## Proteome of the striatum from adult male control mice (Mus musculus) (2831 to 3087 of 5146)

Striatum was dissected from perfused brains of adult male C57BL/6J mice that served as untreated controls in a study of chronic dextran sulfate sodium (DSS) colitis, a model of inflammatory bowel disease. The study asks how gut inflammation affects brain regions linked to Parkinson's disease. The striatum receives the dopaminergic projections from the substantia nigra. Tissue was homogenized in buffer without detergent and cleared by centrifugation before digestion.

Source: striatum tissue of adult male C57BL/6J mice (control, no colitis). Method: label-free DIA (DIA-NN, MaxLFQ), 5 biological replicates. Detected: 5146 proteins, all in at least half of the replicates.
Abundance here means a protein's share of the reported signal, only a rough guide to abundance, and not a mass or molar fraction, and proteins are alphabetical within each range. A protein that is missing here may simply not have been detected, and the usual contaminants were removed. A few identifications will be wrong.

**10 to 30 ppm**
gene	name
2610301B20Rik	RIKEN cDNA 2610301B20 gene
Aass	Alpha-aminoadipic semialdehyde synthase, mitochondrial
Ablim1	Actin-binding LIM protein 1
Acaa1a	3-ketoacyl-CoA thiolase A, peroxisomal
Acss2	Acetyl-coenzyme A synthetase, cytoplasmic
Adam22	Disintegrin and metalloproteinase domain-containing protein 22
Adk	Adenosine kinase
Ahcyl2	Putative adenosylhomocysteinase 3
Amz2	Archaemetzincin-2
Anks1a	Ankyrin repeat and SAM domain-containing protein 1A
Aqp4	Aquaporin-4
Arhgap27	Rho GTPase-activating protein 27
Arhgef18	Rho guanine nucleotide exchange factor 18
Arid1b	AT-rich interactive domain-containing protein 1B
Armcx3	Armadillo repeat-containing X-linked protein 3
Asphd2	Aspartate beta-hydroxylase domain-containing protein 2
Atp5me	ATP synthase F(0) complex subunit e, mitochondrial
Atp6v1d	V-type proton ATPase subunit D
Atxn3	Ataxin-3
Bckdk	Branched-chain alpha-ketoacid dehydrogenase kinase
Becn1	Beclin-1
Brd2	Bromodomain-containing protein 2
C9orf72	C9orf72, member of C9orf72-SMCR8 complex
Ca7	Carbonic anhydrase 7
Cacna2d2	Voltage-dependent calcium channel subunit alpha-2/delta-2
Capn7	Calpain-7
Carmil1	F-actin-uncapping protein LRRC16A
Cast	Calpastatin
Cblb	E3 ubiquitin-protein ligase CBL-B
Ccdc50	Coiled-coil domain-containing protein 50
Cd2bp2	CD2 antigen cytoplasmic tail-binding protein 2
Cd82	CD82 antigen
Cdc23	Cell division cycle protein 23 homolog
Cdc42bpa	Serine/threonine-protein kinase MRCK alpha
Cdv3	Protein CDV3
Ciao2a	Cytosolic iron-sulfur assembly component 2A
Cisd1	CDGSH iron-sulfur domain-containing protein 1
Clcn3	H(+)/Cl(-) exchange transporter 3
Clmn	Calmin
Cog1	Conserved oligomeric Golgi complex subunit 1
Cog3	Conserved oligomeric Golgi complex subunit 3
Cog4	Conserved oligomeric Golgi complex subunit 4
Cog7	Conserved oligomeric Golgi complex subunit 7
Coro1c	Coronin-1C
Cpne7	Copine-7
Crlf3	Cytokine receptor-like factor 3
Cstf2	Cleavage stimulation factor subunit 2
Ctbp2	C-terminal-binding protein 2
Ctnnbl1	Beta-catenin-like protein 1
Ctps2	CTP synthase 2
Ctu2	Cytoplasmic tRNA 2-thiolation protein 2
Dcaf11	DDB1- and CUL4-associated factor 11
Dcun1d2	DCN1-like protein 2
Dennd4a	DENN/MADD domain-containing 4A
Depdc5	GATOR1 complex protein DEPDC5
Deptor	DEP domain-containing mTOR-interacting protein
Dgkd	Diacylglycerol kinase delta
Dhx29	ATP-dependent RNA helicase DHX29
Dhx30	ATP-dependent RNA helicase DHX30
Dido1	Death-inducer obliterator 1
Dnajb5	DnaJ homolog subfamily B member 5
Dnajc2	DnaJ homolog subfamily C member 2
Dph7	Diphthine methyltransferase
Dpm1	Dolichol-phosphate mannosyltransferase subunit 1
Dzank1	Double zinc ribbon and ankyrin repeat-containing protein 1
Echdc2	Enoyl-CoA hydratase domain-containing protein 2, mitochondrial
Edc3	Enhancer of mRNA-decapping protein 3
Ehd2	EH domain-containing protein 2
Eif2b5	Translation initiation factor eIF2B subunit epsilon
Elfn2	Protein phosphatase 1 regulatory subunit 29
Enpp5	Ectonucleotide pyrophosphatase/phosphodiesterase family member 5
Erc2	ERC protein 2
Etnk1	Ethanolamine kinase 1
Fbxl15	F-box/LRR-repeat protein 15
Fbxo21	F-box only protein 21
Fgd4	FYVE, RhoGEF and PH domain-containing protein 4
Fhip1b	FHF complex subunit HOOK-interacting protein 1B
Fhip2b	FHF complex subunit HOOK-interacting protein 2B
Fkbp8	Peptidyl-prolyl cis-trans isomerase FKBP8
Gca	Grancalcin
Gcc2	GRIP and coiled-coil domain-containing protein 2
Gnaq	Guanine nucleotide-binding protein G(q) subunit alpha
Grip2	Glutamate receptor-interacting protein 2
Gtf2f2	General transcription factor IIF subunit 2
Hcls1	Hematopoietic lineage cell-specific protein
Hddc2	5'-deoxynucleotidase HDDC2
Hmgcs2	Hydroxymethylglutaryl-CoA synthase, mitochondrial
Hnrnph3	Heterogeneous nuclear ribonucleoprotein H3
Hook1	Protein Hook homolog 1
Hpf1	Histone PARylation factor 1
Htra2	Serine protease HTRA2, mitochondrial
Il33	Interleukin-33
Ilkap	Integrin-linked kinase-associated serine/threonine phosphatase 2C
Impa2	Inositol monophosphatase 2
Inpp5a	Inositol polyphosphate-5-phosphatase A
Ints3	Integrator complex subunit 3
Ipo11	Importin-11
Iqgap1	Ras GTPase-activating-like protein IQGAP1
Iqgap2	Ras GTPase-activating-like protein IQGAP2
Iqsec3	IQ motif and SEC7 domain-containing protein 3
Itgb1bp1	Integrin beta-1-binding protein 1
Iws1	Protein IWS1 homolog
Kalrn	Kalirin
Katnal1	Katanin p60 ATPase-containing subunit A-like 1
Kbtbd2	Kelch repeat and BTB domain-containing protein 2
Kctd8	BTB/POZ domain-containing protein KCTD8
Kras	GTPase KRas
Lamp1	Lysosome-associated membrane glycoprotein 1
Limk1	LIM domain kinase 1
Lnpep	Leucyl-cystinyl aminopeptidase
Lrrtm1	Leucine-rich repeat transmembrane neuronal protein 1
Ltn1	E3 ubiquitin-protein ligase listerin
Lyplal1	Lysophospholipase-like protein 1
Magi2	Membrane-associated guanylate kinase, WW and PDZ domain-containing protein 2
Map3k5	Mitogen-activated protein kinase kinase kinase 5
Map4k2	Mitogen-activated protein kinase kinase kinase kinase 2
Map4k3	Mitogen-activated protein kinase kinase kinase kinase 3
Mars2	Methionine--tRNA ligase, mitochondrial
Mcam	Cell surface glycoprotein MUC18
Mcm7	DNA replication licensing factor MCM7
Mib1	E3 ubiquitin-protein ligase MIB1
Mon1a	Vacuolar fusion protein MON1 homolog A
Mrpl13	Large ribosomal subunit protein uL13m
Mrpl18	Large ribosomal subunit protein uL18m
Mrpl22	Large ribosomal subunit protein uL22m
Mrpl45	Large ribosomal subunit protein mL45
Mrps22	Small ribosomal subunit protein mS22
Mrps26	Small ribosomal subunit protein mS26
Mrps5	Small ribosomal subunit protein uS5m
Mthfr	Methylenetetrahydrofolate reductase (NADPH)
Mtmr2	Phosphatidylinositol-3,5-bisphosphate 3-phosphatase MTMR2
Mtmr3	Phosphatidylinositol-3,5-bisphosphate 3-phosphatase MTMR3
Mvp	Major vault protein
Mybbp1a	Myb-binding protein 1A
Myo1b	Unconventional myosin-Ib
Ncstn	Nicastrin
Ndufaf2	NADH dehydrogenase [ubiquinone] 1 alpha subcomplex assembly factor 2
Nek1	Serine/threonine-protein kinase Nek1
Nek9	Serine/threonine-protein kinase Nek9
Nenf	Neudesin
Neo1	Neogenin
Nrbf2	Nuclear receptor-binding factor 2
Ntmt1	N-terminal Xaa-Pro-Lys N-methyltransferase 1
Nup153	Nuclear pore complex protein Nup153
Nup54	Nuclear pore complex protein Nup54
Olfm1	Noelin
Otud7a	OTU domain-containing protein 7A
Paf1	RNA polymerase II-associated factor 1 homolog
Palmd	Palmdelphin
Pcid2	PCI domain-containing protein 2
Pcnp	PEST proteolytic signal-containing nuclear protein
Pcyt1b	Choline-phosphate cytidylyltransferase B
Pdcl3	Phosducin-like protein 3
Pdlim5	PDZ and LIM domain protein 5
Pelp1	Proline-, glutamic acid- and leucine-rich protein 1
Pitpnm3	Membrane-associated phosphatidylinositol transfer protein 3
Pitrm1	Presequence protease, mitochondrial
Pla2g6	85/88 kDa calcium-independent phospholipase A2
Plaat3	Phospholipase A and acyltransferase 3
Plbd2	Putative phospholipase B-like 2
Plcb4	1-phosphatidylinositol 4,5-bisphosphate phosphodiesterase
Plcg2	1-phosphatidylinositol 4,5-bisphosphate phosphodiesterase gamma-2
Pltp	Phospholipid transfer protein
Plxdc2	Plexin domain-containing protein 2
Plxna4	Plexin-A4
Polr3d	DNA-directed RNA polymerase III subunit RPC4
Ppfia1	Ppfia1 protein
Prkra	Interferon-inducible double-stranded RNA-dependent protein kinase activator A
Prpf3	U4/U6 small nuclear ribonucleoprotein Prp3
Psmd10	26S proteasome non-ATPase regulatory subunit 10
Ptdss2	Phosphatidylserine synthase 2
Purg	Purine-rich element-binding protein gamma
Pvalb	Parvalbumin alpha
Qrich1	Transcriptional regulator QRICH1
Qrsl1	Glutamyl-tRNA(Gln) amidotransferase subunit A, mitochondrial
Rab39b	Ras-related protein Rab-39B
Rab8b	Ras-related protein Rab-8B
Rab9a	Ras-related protein Rab-9A
Rabgap1l	Rab GTPase-activating protein 1-like
Rad21	Double-strand-break repair protein rad21 homolog
Rap2c	Ras-related protein Rap-2c
Riok3	Serine/threonine-protein kinase RIO3
Rpn1	Dolichyl-diphosphooligosaccharide--protein glycosyltransferase subunit 1
Rpp30	Ribonuclease P protein subunit p30
Rprd1a	Regulation of nuclear pre-mRNA domain-containing protein 1A
Rsrc2	Arginine/serine-rich coiled-coil protein 2
Rtf1	RNA polymerase-associated protein RTF1 homolog
Rwdd2a	RWD domain-containing protein 2A
S100a1	Protein S100-A1
Safb	Scaffold attachment factor B1
Sbf2	Myotubularin-related protein 13
Selenoo	Protein adenylyltransferase SelO, mitochondrial
Sema4a	Semaphorin-4A
Sestd1	SEC14 domain and spectrin repeat-containing protein 1
Sf1	Splicing factor 1
Sh3bgrl2	SH3 domain-binding glutamic acid-rich-like protein 2
Sirt3	NAD-dependent protein deacetylase sirtuin-3
Skic2	Superkiller complex protein 2
Slc1a4	Neutral amino acid transporter A
Slc25a12	Electrogenic aspartate/glutamate antiporter SLC25A12, mitochondrial
Slc2a13	Proton myo-inositol cotransporter
Slc7a14	Solute carrier family 7 member 14
Smpd1	Sphingomyelin phosphodiesterase
Smu1	WD40 repeat-containing protein SMU1
Sntb1	Beta-1-syntrophin
Sntb2	Beta-2-syntrophin
Snupn	Snurportin-1
Sort1	Sortilin
Spcs2	Signal peptidase complex subunit 2
Srp14	Signal recognition particle 14 kDa protein
Srsf10	Serine/arginine-rich splicing factor 10
Ssh2	Protein phosphatase Slingshot homolog 2
Strip1	Striatin-interacting protein 1
Stx16	Syntaxin-16
Svop	Synaptic vesicle 2-related protein
Szt2	KICSTOR complex protein SZT2
Tanc1	Protein TANC1
Tanc2	Protein TANC2
Taok2	Serine/threonine-protein kinase TAO2
Tbc1d24	TBC1 domain family member 24
Tbcel	Tubulin-specific chaperone cofactor E-like protein
Tbck	TBC domain-containing protein kinase-like protein
Tbl1x	F-box-like/WD repeat-containing protein TBL1X
Thumpd3	tRNA (guanine(6)-N(2))-methyltransferase THUMP3
Tigar	Fructose-2,6-bisphosphatase TIGAR
Tiprl	TIP41-like protein
Tjp1	Tight junction protein 1
Tmed9	Transmembrane emp24 domain-containing protein 9
Tmem43	Transmembrane protein 43
Tmpo	Lamina-associated polypeptide 2, isoforms alpha/zeta
Tmx3	Protein disulfide-isomerase TMX3
Tpd52	Tumor protein D52
Trappc11	Trafficking protein particle complex subunit 11
Trim9	E3 ubiquitin-protein ligase TRIM9
Tspyl5	Testis-specific Y-encoded-like protein 5
Tubgcp4	Gamma-tubulin complex component 4
Txlna	Alpha-taxilin
Txn2	Thioredoxin, mitochondrial
Txndc12	Thioredoxin domain-containing protein 12
Ube2q1	Ubiquitin-conjugating enzyme E2 Q1
Ube3b	Ubiquitin-protein ligase E3B
Upf2	Regulator of nonsense transcripts 2
Usp19	Ubiquitin carboxyl-terminal hydrolase 19
Vat1	Synaptic vesicle membrane protein VAT-1 homolog
Vav3	Guanine nucleotide exchange factor VAV3
Vps29	Vacuolar protein sorting-associated protein 29
Vps4b	Vacuolar protein sorting-associated protein 4B
Wapl	Wings apart-like protein homolog
Wdr18	WD repeat-containing protein 18
Wdr6	tRNA (34-2'-O)-methyltransferase regulator WDR6
Wdr81	WD repeat-containing protein 81
Xdh	Xanthine dehydrogenase/oxidase
Xpo4	Exportin-4
Xpot	Exportin-T
Xrn1	5'-3' exoribonuclease 1
Yy1	Transcriptional repressor protein YY1
Znf598	E3 ubiquitin-protein ligase ZNF598